== Bos taurus Serine/threonine-protein kinase PRP4 homolog (PRP4K) ==

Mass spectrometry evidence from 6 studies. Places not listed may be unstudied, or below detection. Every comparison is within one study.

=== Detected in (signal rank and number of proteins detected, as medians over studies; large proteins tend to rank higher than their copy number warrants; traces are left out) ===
- blastocyst: no. 970 of 2000 (1 study)
- granulosa cells: no. 2000 of 4100 (1 study)
- myoblasts: no. 2200 of 4800 (1 study)
- testis: no. 2200 of 4400 (1 study)
- anterior pituitary: no. 2100 of 3800 (1 study)
- arcuate nucleus: no. 2700 of 4300 (1 study)